== Myozenin-3 (Myoz3) in Mus musculus ==

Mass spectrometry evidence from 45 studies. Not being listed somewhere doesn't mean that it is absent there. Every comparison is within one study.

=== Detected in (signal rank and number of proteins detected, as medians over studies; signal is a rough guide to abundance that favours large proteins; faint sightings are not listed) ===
plantaris muscle: #36 of 300 (1 study)
quadriceps muscle: #180 of 3100 (3 studies, 84 to 720)
triceps brachii muscle: #150 of 2000 (1 study)
gastrocnemius muscle: #180 of 2700 (7 studies, 140 to 290)
tibialis anterior muscle: #230 of 1900 (4 studies, 120 to 440)
skeletal muscle: #350 of 3200 (16 studies, middle half 260 to 540)
muscle: #430 of 3500 (2 studies, 370 to 490)
extensor digitorum longus muscle: #450 of 3400 (2 studies, 330 to 570)
soleus muscle: #700 of 4200 (7 studies, 390 to 1000)
skeletal muscle fibers: #640 of 1600 (2 studies, 43 to 1200)
flexor digitorum brevis muscle: #830 of 1700 (1 study)
muscle-tendon junction: #1200 of 3400 (1 study)
rectus femoris muscle: #1600 of 2700 (1 study)
tendon: #1800 of 3600 (1 study)
diaphragm: #2700 of 6100 (1 study)

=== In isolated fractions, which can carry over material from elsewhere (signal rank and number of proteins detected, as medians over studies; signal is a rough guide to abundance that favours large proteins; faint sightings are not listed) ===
skeletal muscle, insoluble fraction: #100 of 1800 (1 study)
skeletal muscle, myofibrillar fraction: #180 of 1100 (1 study)
skeletal muscle, soluble fraction: #520 of 3100 (1 study)

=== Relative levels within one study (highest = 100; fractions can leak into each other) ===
skeletal muscle 100, muscle-tendon junction 75, tendon 42
skeletal muscle 100

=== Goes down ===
COX10 knockout vs wild type, in gastrocnemius muscle of adult male mice: 2.4x (n=3)
exercise training vs sedentary, in triceps muscle of mice: 1.5x (n=5)

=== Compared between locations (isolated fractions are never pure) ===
tendon vs central muscle, in soleus muscle of mice, dissected into parts: 2.4x lower (n=4)

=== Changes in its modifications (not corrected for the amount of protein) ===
S31 phosphorylation (Q8R4E4): compound 258 (2 h) vs vehicle (2 h), in muscle bundles of mice: 12x higher (n=5)
S31 phosphorylation (Q8R4E4): compound 258 (30 min) vs vehicle (30 min), in muscle bundles of mice: 9.5x higher (n=5)